**PC 16:1_22:5**

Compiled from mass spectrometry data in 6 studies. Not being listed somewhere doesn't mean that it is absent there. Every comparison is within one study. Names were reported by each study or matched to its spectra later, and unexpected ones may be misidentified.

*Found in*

- MDA-MB-231 cells (Homo sapiens) — 2 studies
- dedifferentiated liposarcoma cells (Homo sapiens) — 1 study
- MIA PaCa-2 cells (Homo sapiens) — 1 study
- skeletal muscle (Mus musculus) — 1 study
- embryonic fibroblasts (Mus musculus) — 1 study
- KPC cells (Mus musculus) — 1 study

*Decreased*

- 10 µM complex 1 (2 h) vs DMSO, in human MDA-MB-231 breast cancer cells: 1.5× (n=3)